Os08g0141400, NADH:ubiquinone reductase (non-electrogenic), Oryza sativa [Q6YZ09]

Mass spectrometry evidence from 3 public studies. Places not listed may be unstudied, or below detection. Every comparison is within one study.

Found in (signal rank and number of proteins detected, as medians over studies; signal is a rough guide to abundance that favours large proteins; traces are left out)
shoot (Oryza sativa with Rhizoctonia solani); no. 1800 of 4300 (1 study)
seedling; no. 1900 of 4200 (1 study)
shoot; no. 2200 of 4300 (1 study)
leaf; no. 3200 of 6200 (1 study)